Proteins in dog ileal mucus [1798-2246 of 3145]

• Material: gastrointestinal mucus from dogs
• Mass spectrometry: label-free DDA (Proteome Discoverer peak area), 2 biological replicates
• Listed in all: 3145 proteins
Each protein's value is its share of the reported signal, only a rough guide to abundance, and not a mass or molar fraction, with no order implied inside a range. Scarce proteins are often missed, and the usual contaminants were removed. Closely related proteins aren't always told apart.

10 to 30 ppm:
• A0A5F4C231 Peroxiredoxin
• A0A5F4C4E1 Amidohydro-rel domain-containing protein
• A0A5F4CMW1 V-SNARE coiled-coil homology domain-containing protein
• A0A5F4CXX4 Mitochondrial import inner membrane translocase subunit TIM23
• A0A5F4D5I3 Ig-like domain-containing protein
• A0A5F4D8J3 PDZ domain-containing protein
• A0A5F4DA72 Uncharacterized protein
• A0A5F4DGU4 Uncharacterized protein
• ACIN1 Apoptotic chromatin condensation inducer 1
• ACOX2 Acyl-coenzyme A oxidase
• ADPGK ADP dependent glucokinase
• AFDN Afadin, adherens junction formation factor
• AGMO Alkylglycerol monooxygenase
• ALCAM CD166 antigen
• ALDH3B1 Aldehyde dehydrogenase
• ALYREF Aly/REF export factor
• ANKS4B Ankyrin repeat and sterile alpha motif domain containing 4B
• AP3D1 AP-3 complex subunit delta
• AP3S1 Adaptor related protein complex 3 subunit sigma 1
• APIP Methylthioribulose-1-phosphate dehydratase
• APOOL MICOS complex subunit
• ARAF A-Raf proto-oncogene, serine/threonine kinase
• ARFGAP3 ADP ribosylation factor GTPase activating protein 3
• ARFGEF1 ADP ribosylation factor guanine nucleotide exchange factor 1
• ARL1 ADP ribosylation factor like GTPase 1
• ARPC1A Actin-related protein 2/3 complex subunit
• ASNS Asparagine synthetase [glutamine-hydrolyzing]
• ASPA Aspartoacylase
• ATAD1 ATPase family AAA domain containing 1
• ATAD3A ATPase family AAA domain containing 3A
• ATP6V0A1 V-type proton ATPase subunit a
• ATP6V0D1 V-type proton ATPase subunit
• ATP6V1C1 V-type proton ATPase subunit C
• AUP1 AUP1 lipid droplet regulating VLDL assembly factor
• BABAM1 BRISC and BRCA1 A complex member 1
• BAIAP2L2 BAI1 associated protein 2 like 2
• BAX BCL2 associated X, apoptosis regulator
• BCAT2 Branched-chain-amino-acid aminotransferase
• BPHL Biphenyl hydrolase like
• BRCC3 BRCA1/BRCA2-containing complex subunit 3
• BTF3L4 Transcription factor BTF3
• BUB3 BUB3 mitotic checkpoint protein
• BZW1 Basic leucine zipper and W2 domains 1
• BZW2 Basic leucine zipper and W2 domains 2
• C1GALT1 Glycoprotein-N-acetylgalactosamine 3-beta-galactosyltransferase 1
• CA7 Carbonic anhydrase
• CAD Carbamoyl-phosphate synthetase 2, aspartate transcarbamylase, and dihydroorotase
• CAPN5 Calpain 5
• CAPN9 Calpain 9
• CARMIL1 Capping protein regulator and myosin 1 linker 1
• CASK Calcium/calmodulin dependent serine protein kinase
• CBX1 Chromobox 1
• CCDC88C Coiled-coil domain containing 88C
• CCNY Cyclin Y
• CD151 Tetraspanin
• CD38 CD38 molecule
• CD63 Tetraspanin
• CDC42BPB CDC42 binding protein kinase beta
• CERT1 Ceramide transporter 1
• CFAP20 Cilia and flagella associated protein 20
• CFB Uncharacterized protein
• CHD4 Chromodomain helicase DNA binding protein 4
• CHID1 Chitinase domain containing 1
• CHORDC1 Cysteine and histidine rich domain containing 1
• CLIP1 CAP-Gly domain containing linker protein 1
• CLPTM1 CLPTM1 regulator of GABA type A receptor forward trafficking
• CLU Clusterin
• CMBL Carboxymethylenebutenolidase homolog
• CNOT1 CCR4-NOT transcription complex subunit 1
• CNPY3 Canopy FGF signaling regulator 3
• CNPY4 Canopy FGF signaling regulator 4
• COASY Coenzyme A synthase
• COG7 Component of oligomeric golgi complex 7
• COPS6 COP9 signalosome complex subunit 6
• COQ9 Ubiquinone biosynthesis protein
• CORO7 Coronin
• CPD Carboxypeptidase D
• CPSF6 Cleavage and polyadenylation specific factor 6
• CRIP1 Cysteine rich protein 1
• CSNK2B Casein kinase II subunit beta
• CSTF2 Cleavage stimulation factor subunit 2
• CUL3 Cullin 3
• CUTA CutA divalent cation tolerance homolog
• CYP27A1 Cytochrome P450 family 27 subfamily A member 1
• CYP2B6 Uncharacterized protein
• CZIB CXXC motif containing zinc binding protein
• DCPS Decapping enzyme, scavenger
• DCXR Dicarbonyl and L-xylulose reductase
• DDB1 Damage specific DNA binding protein 1
• DDX46 DEAD-box helicase 46
• DES Desmin
• DHX29 ATP-dependent RNA helicase DHX29
• DKC1 Dyskerin pseudouridine synthase 1
• DNAJC13 DnaJ heat shock protein family (Hsp40) member C13
• ECI2 Enoyl-CoA delta isomerase 2
• EDC4 Enhancer of mRNA decapping 4
• EFL1 Elongation factor like GTPase 1
• EHD4 EH domain containing 4
• EI24 EI24 autophagy associated transmembrane protein
• EIF3I Eukaryotic translation initiation factor 3 subunit I
• EIF3J Eukaryotic translation initiation factor 3 subunit J
• EIF4B Eukaryotic translation initiation factor 4B
• EIF5B Eukaryotic translation initiation factor 5B
• EML1 EMAP like 1
• ENPP1 Ectonucleotide pyrophosphatase/phosphodiesterase 1
• ENPP6 Ectonucleotide pyrophosphatase/phosphodiesterase 6
• EPB41L4B Erythrocyte membrane protein band 4.1 like 4B
• ERBB3 Erb-b2 receptor tyrosine kinase 3
• ERBIN Erbb2 interacting protein
• ESRP1 Epithelial splicing regulatory protein 1
• ESYT1 Extended synaptotagmin 1
• ETF1 Uncharacterized protein
• EVL Enah/Vasp-like
• FAM120A Family with sequence similarity 120A
• FAM234A Family with sequence similarity 234 member A
• FAM83H Family with sequence similarity 83 member H
• FAM91A1 Family with sequence similarity 91 member A1
• FAM98A Family with sequence similarity 98 member A
• FCHO2 FCH domain only 2
• FECH Ferrochelatase
• FETUB Fetuin B
• FGD4 FYVE, RhoGEF and PH domain containing 4
• FTH1 Ferritin
• FUNDC2 FUN14 domain containing 2
• FXN Frataxin
• GAK Cyclin G associated kinase
• GAL3ST2 Galactose-3-O-sulfotransferase 2
• GALNT1 Polypeptide N-acetylgalactosaminyltransferase
• GCAT Glycine C-acetyltransferase
• GCDH Glutaryl-CoA dehydrogenase
• GET3
• GGCT Uncharacterized protein
• GGH Folate gamma-glutamyl hydrolase
• GLYR1 Glyoxylate reductase 1 homolog
• GMPS Uncharacterized protein
• GOLGA3 Golgin A3
• GOLIM4 Golgi integral membrane protein 4
• GOLPH3L Golgi phosphoprotein 3 like
• GPRC5A G protein-coupled receptor class C group 5 member A
• GPRC5D G protein-coupled receptor class C group 5 member D
• GRHPR Glyoxylate and hydroxypyruvate reductase
• GTF2I General transcription factor IIi
• HCK Tyrosine-protein kinase
• HDDC3 HD domain containing 3
• HDHD3 Haloacid dehalogenase like hydrolase domain containing 3
• HIBADH 3-hydroxyisobutyrate dehydrogenase
• HINT1 HIT domain-containing protein
• HLA-DQB2 Major histocompatibility complex, class II, DQ beta 2
• HMBS Hydroxymethylbilane synthase
• HMOX2 Heme oxygenase 2
• HNF4A Hepatocyte nuclear factor 4 alpha
• HPCAL1 Hippocalcin like 1
• HSPH1 Heat shock protein family H (Hsp110) member 1
• IGBP1 Immunoglobulin binding protein 1
• IGF2BP2 Insulin like growth factor 2 mRNA binding protein 2
• IGF2R Insulin like growth factor 2 receptor
• IMPA2 Inositol-1-monophosphatase
• INTS3 Integrator complex subunit 3
• IPO7 Importin 7
• ITGA2 Integrin subunit alpha 2
• ITGB2 Integrin beta
• ITGB5 Integrin beta
• ITIH2 Inter-alpha-trypsin inhibitor heavy chain 2
• ITPR3 Inositol 1,4,5-trisphosphate receptor type 3
• J9NUE0 DnaJ_C domain-containing protein
• KALRN Kalirin RhoGEF kinase
• KCTD12 Potassium channel tetramerization domain containing 12
• KIF13B Kinesin family member 13B
• KIF21A Kinesin family member 21A
• KIF5C Kinesin family member 5C
• KPNA3 Importin subunit alpha
• KTN1 Kinectin 1
• LBR Lamin B receptor
• LGALS1 Uncharacterized protein
• LGALS8 Galectin
• LOC102151792 L-Fucosyltransferase
• LOC475497 Uncharacterized protein
• LOC490346 Dimethylaniline monooxygenase
• LOC610994 PKS_ER domain-containing protein
• LPIN3 Lipin 3
• LRRC1 Leucine rich repeat containing 1
• LRRC7 Leucine rich repeat containing 7
• LRRFIP2 LRR binding FLII interacting protein 2
• LUC7L3 LUC7 like 3 pre-mRNA splicing factor
• LUZP1 Leucine zipper protein 1
• LYN Tyrosine-protein kinase
• MAIP1 Matrix AAA peptidase interacting protein 1
• MAP1S Microtubule associated protein 1S
• MAP2K1 Mitogen-activated protein kinase kinase 1
• MAP2K2 Dual-specificity mitogen-activated protein kinase kinase 2
• MAP2K3 Mitogen-activated protein kinase kinase 3
• MAP7 Microtubule associated protein 7
• MAPK14 Mitogen-activated protein kinase
• MAPK8 Mitogen-activated protein kinase
• MCCC1 Methylcrotonoyl-CoA carboxylase 1
• MCTS1 Malignant T-cell-amplified sequence
• MFN2 Mitofusin 2
• MGST1 Microsomal glutathione S-transferase 1
• MICU1 Mitochondrial calcium uptake 1
• MPP5 MAGUK p55 subfamily member 5
• MRPL11 Mitochondrial ribosomal protein L11
• MRPL22 Mitochondrial ribosomal protein L22
• MRPL39 Mitochondrial ribosomal protein L39
• MRPL40 Mitochondrial ribosomal protein L40
• MRPL44 Mitochondrial ribosomal protein L44
• MRPL54 Mitochondrial ribosomal protein L54
• MRPL55 Mitochondrial ribosomal protein L55
• MRPS16 Uncharacterized protein
• MRPS22 Uncharacterized protein
• MRPS9 Mitochondrial ribosomal protein S9
• MRRF Mitochondrial ribosome recycling factor
• MSMO1 Fatty acid hydroxylase domain-containing protein
• MTARC2 Mitochondrial amidoxime reducing component 2
• MTDH Metadherin
• MTOR Serine/threonine-protein kinase mTOR
• MTREX Mtr4 exosome RNA helicase
• MYBBP1A MYB binding protein 1a
• MYG1 Chromosome 27 C12orf10 homolog
• MYL10 Myosin light chain 10
• MYO1C Myosin IC
• MYOF Myoferlin
• NAA50 N(alpha)-acetyltransferase 50, NatE catalytic subunit
• NAPG NSF attachment protein gamma
• NCBP1 Nuclear cap binding protein subunit 1
• NDUFB8 NADH:ubiquinone oxidoreductase subunit B8
• NMNAT1 Nicotinamide-nucleotide adenylyltransferase
• NT5DC1 5'-nucleotidase domain containing 1
• NUMB Protein numb homolog
• NUP43 Nucleoporin 43
• OAS1 2'-5'-oligoadenylate synthetase 1
• OCIAD1 OCIA domain containing 1
• OPA1 OPA1 mitochondrial dynamin like GTPase
• OXNAD1 Oxidoreductase NAD binding domain containing 1
• PAPSS1 3'-phosphoadenosine 5'-phosphosulfate synthase 1
• PARP12 Poly(ADP-ribose) polymerase family member 12
• PARVA Parvin alpha
• PCDH1 Protocadherin 1
• PCYT1A Phosphate cytidylyltransferase 1, choline, alpha
• PDIA5 Protein disulfide isomerase family A member 5
• PDK3 Protein-serine/threonine kinase
• PDLIM1 PDZ and LIM domain 1
• PDS5A Uncharacterized protein
• PDZD11 PDZ domain containing 11
• PEX1 Peroxisomal biogenesis factor 1
• PGRMC2 Progesterone receptor membrane component 2
• PHLPP2 AP-1 complex subunit gamma
• PIGG Phosphatidylinositol glycan anchor biosynthesis class G
• PIGS Phosphatidylinositol glycan anchor biosynthesis class S
• PIGT Phosphatidylinositol glycan anchor biosynthesis class T
• PITHD1 PITH domain containing 1
• PLCL2 Phosphoinositide phospholipase C
• PLEKHA1 Pleckstrin homology domain containing A1
• PLXNB2 Plexin B2
• PNLIP Triacylglycerol lipase
• POLR2A DNA-directed RNA polymerase subunit
• PPM1B Protein phosphatase, Mg2+/Mn2+ dependent 1B
• PPOX Protoporphyrinogen oxidase
• PPP2R2A Serine/threonine-protein phosphatase 2A 55 kDa regulatory subunit B
• PPP2R5A Serine/threonine-protein phosphatase 2A 56 kDa regulatory subunit
• PREB Prolactin regulatory element binding
• PRKAA1 Non-specific serine/threonine protein kinase
• PRKAA2 Non-specific serine/threonine protein kinase
• PRKCA Protein kinase C
• PRPF4B Pre-mRNA processing factor 4B
• PRPSAP2 Phosphoribosyl pyrophosphate synthetase associated protein 2
• PSMB5 Proteasome subunit beta
• PTBP3 Polypyrimidine tract binding protein 3
• PTCD3 Pentatricopeptide repeat domain 3
• PTPN6 Tyrosine-protein phosphatase non-receptor type
• PUDP Pseudouridine 5'-phosphatase
• PUF60 Poly(U) binding splicing factor 60
• PUM1 Pumilio RNA binding family member 1
• PUM2 Pumilio RNA binding family member 2
• PXN Paxillin
• QSOX1 Sulfhydryl oxidase
• RAB23 RAB23, member RAS oncogene family
• RABGEF1 RAB guanine nucleotide exchange factor 1
• RAF1 Raf-1 proto-oncogene, serine/threonine kinase
• RAMP2 Uncharacterized protein
• RANBP2 RAN binding protein 2
• RAP2C RAP2C, member of RAS oncogene family
• RBP4 Retinol binding protein 4
• RCN2 Reticulocalbin 2
• RDH11 Retinol dehydrogenase 11
• RHOT1 Mitochondrial Rho GTPase
• RIPK1 Receptor interacting serine/threonine kinase 1
• RNPS1 RNA binding protein with serine rich domain 1
• RO60 Ro60, Y RNA binding protein
• ROCK1 Rho associated coiled-coil containing protein kinase 1
• RPL30 Ribosomal_L7Ae domain-containing protein
• RPL35 Ribosomal protein L35
• RPRD1B Regulation of nuclear pre-mRNA domain containing 1B
• S100A12 Protein S100
• S100A8 S100 calcium binding protein A8
• SAE1 SUMO1 activating enzyme subunit 1
• SCG2 Secretogranin II
• SCO1 SCO cytochrome c oxidase assembly protein 1
• SDCBP Uncharacterized protein
• SERBP1 SERPINE1 mRNA binding protein 1
• SF1 Splicing factor 1
• SFXN2 Sidoreflexin
• SLC27A2 Solute carrier family 27 member 2
• SLC44A1 Solute carrier family 44 member 1
• SLC45A2 Solute carrier family 45 member 2
• SLC7A3 PX domain-containing protein
• SLIRP SRA stem-loop interacting RNA binding protein
• SMARCC1 SWI/SNF related, matrix associated, actin dependent regulator of chromatin subfamily c member 1
• SNX4 Sorting nexin 4
• SNX5 Sorting nexin 5
• SPO11 SPO11 initiator of meiotic double stranded breaks
• SPR Sepiapterin reductase
• SRPRA Signal recognition particle receptor subunit alpha
• SRRT Serrate, RNA effector molecule
• SRSF4 Serine and arginine rich splicing factor 4
• SRSF6 Serine and arginine rich splicing factor 6
• SRSF9 Serine and arginine rich splicing factor 9
• STAM2 Signal transducing adaptor molecule 2
• STARD5 StAR related lipid transfer domain containing 5
• STIM1 Stromal interaction molecule 1
• STK4 Serine/threonine kinase 4
• STUB1 STIP1 homology and U-box containing protein 1
• STX12 Syntaxin 12
• STXBP3 Syntaxin binding protein 3
• SUPT6H Transcription elongation factor spt6
• TAOK3 TAO kinase 3
• TES Testin
• TIGAR TP53 induced glycolysis regulatory phosphatase
• TIMM50 Mitochondrial import inner membrane translocase subunit TIM50
• TLN2 Talin 2
• TMEM43 Transmembrane protein 43
• TMEM65 Transmembrane protein 65
• TMLHE Trimethyllysine hydroxylase, epsilon
• TNRC6B Trinucleotide repeat containing adaptor 6B
• TOLLIP Toll interacting protein
• TOR1AIP1 Torsin 1A interacting protein 1
• TPD52L2 TPD52 like 2
• TPP1 Tripeptidyl-peptidase 1
• TRAPPC2L Trafficking protein particle complex 2 like
• TSN Translin
• TSNAX Uncharacterized protein
• TSTD3 Thiosulfate sulfurtransferase like domain containing 3
• TTC39B Tetratricopeptide repeat domain 39B
• TXNRD2 Thioredoxin reductase 2
• UBA2 SUMO-activating enzyme subunit 2
• UBA3 Ubiquitin like modifier activating enzyme 3
• UBA6 Ubiquitin like modifier activating enzyme 6
• UBA7 Ubiquitin like modifier activating enzyme 7
• UBE2M Ubiquitin conjugating enzyme E2 M
• UFD1 Ubiquitin recognition factor in ER associated degradation 1
• USP15 Ubiquitin carboxyl-terminal hydrolase
• USP47 Ubiquitin specific peptidase 47
• VAC14 VAC14 component of PIKFYVE complex
• VAMP7 Vesicle associated membrane protein 7
• VCPIP1 Valosin containing protein interacting protein 1
• VPS13C Vacuolar protein sorting 13 homolog C
• VTA1 Vesicle trafficking 1
• WASHC4 WASH complex subunit 4
• WDR5 WD repeat domain 5
• WDR77 WD repeat domain 77
• XPO7 Exportin 7
• XPOT Exportin-T
• ZC3HAV1 Zinc finger CCCH-type containing, antiviral 1
• ZFR Zinc finger RNA binding protein
• ZNF326 Zinc finger protein 326

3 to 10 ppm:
• A0A5F4CCL4 Uncharacterized protein
• ACADL Acyl-CoA dehydrogenase long chain
• ACOT13 Acyl-CoA thioesterase 13
• AGT Angiotensinogen
• ARFGAP2 ADP ribosylation factor GTPase activating protein 2
• ARHGEF7 Rho guanine nucleotide exchange factor 7
• ARMC8 Armadillo repeat containing 8
• ATP5F1D ATP synthase F1 subunit delta
• ATP6V1F V-type proton ATPase subunit F
• ATP8B1 Phospholipid-transporting ATPase
• BCL2L14 BCL2 like 14
• BTD Biotinidase
• BUD31 Uncharacterized protein
• C12H6orf120 Chromosome 12 C6orf120 homolog
• CBR4 Carbonyl reductase 4
• CCDC56 Coiled-coil_56 domain-containing protein
• CCDC58 Coiled-coil domain containing 58
• CYTH3 Cytohesin 3
• DAB1 DAB adaptor protein 1
• DCTN4 Dynactin subunit 4
• DDHD2 DDHD domain containing 2
• DDX23 DEAD-box helicase 23
• ECHDC3 Enoyl-CoA hydratase domain containing 3
• ELL Peptidylprolyl isomerase
• ELMO2 Engulfment and cell motility 2
• ERLEC1 Endoplasmic reticulum lectin 1
• ESYT2 Extended synaptotagmin 2
• FCSK Fucose kinase
• FLAD1 FAD synthase
• GNPAT Dihydroxyacetone phosphate acyltransferase
• GOLM2 Cancer susceptibility 4
• GOSR1 Golgi SNAP receptor complex member 1
• GSPT1 G1 to S phase transition 1
• HGD Homogentisate 1,2-dioxygenase
• HRG Histidine rich glycoprotein
• ILK Integrin linked kinase
• INPP1 Inositol polyphosphate-1-phosphatase
• INSR Tyrosine-protein kinase receptor
• ITCH E3 ubiquitin-protein ligase
• KRT89 IF rod domain-containing protein
• LARP4B La ribonucleoprotein domain family member 4B
• LSR Lipolysis stimulated lipoprotein receptor
• LYAR Ly1 antibody reactive
• MCCC2 Methylcrotonoyl-CoA carboxylase 2
• MCM3 DNA helicase
• METAP2 Methionine aminopeptidase 2
• MMAA Metabolism of cobalamin associated A
• MRPS15 Mitochondrial ribosomal protein S15
• NECAP2 NECAP endocytosis associated 2
• NIT1 Nitrilase 1
• NUP155 Nucleoporin 155
• NUP205 Nucleoporin 205
• NXF1 Nuclear RNA export factor 1
• PALLD Palladin, cytoskeletal associated protein
• PARP1
• PATJ InaD-like protein
• PLG Plasminogen
• PLGRKT Plasminogen receptor with a C-terminal lysine
• PMPCA Peptidase, mitochondrial processing alpha subunit
• PNPLA6 Patatin like phospholipase domain containing 6
• PNPLA7 Patatin like phospholipase domain containing 7
• PNPO Pyridoxamine 5'-phosphate oxidase
• POLR2B DNA-directed RNA polymerase subunit beta
• PPP3CA Serine/threonine-protein phosphatase
• PPP3CB Serine/threonine-protein phosphatase
• PRPF6 Pre-mRNA processing factor 6
• RANGAP1 Ran GTPase activating protein 1
• RBM8A RNA-binding protein 8A
• RELA RELA proto-oncogene, NF-kB subunit
• ROCK2 Rho-associated protein kinase
• RRAGB Ras-related GTP-binding protein
• SEC61A1 Protein transport protein Sec61 subunit alpha isoform 1
• SERPINA5 Serpin family A member 5
• SMARCA5 SWI/SNF related, matrix associated, actin dependent regulator of chromatin, subfamily a, member 5
• STAU1 Staufen double-stranded RNA binding protein 1
• TEP1 Telomerase associated protein 1
• TFRC Transferrin receptor protein 1
• TIMM21 Translocase of inner mitochondrial membrane 21
• TMEM33 Transmembrane protein 33
• TMX2 Thioredoxin related transmembrane protein 2
• TNC Tenascin C
• TRAPPC3 Trafficking protein particle complex subunit
• TRIM25 Tripartite motif containing 25
• UQCC2 Ubiquinol-cytochrome c reductase complex assembly factor 2
• WDR48 WD repeat domain 48